Cavia porcellus Glycerol-3-phosphate dehydrogenase (GPD1L) [A0A286XFE8]

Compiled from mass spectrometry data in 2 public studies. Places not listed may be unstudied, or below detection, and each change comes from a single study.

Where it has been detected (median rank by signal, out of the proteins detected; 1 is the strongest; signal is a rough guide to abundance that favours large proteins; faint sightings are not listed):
  choroid; rank 570 of 6700 (1 study)
  retina; rank 610 of 6600 (1 study)
  sclera; rank 1000 of 6100 (1 study)
  cochlea; rank 550 of 1300 (1 study)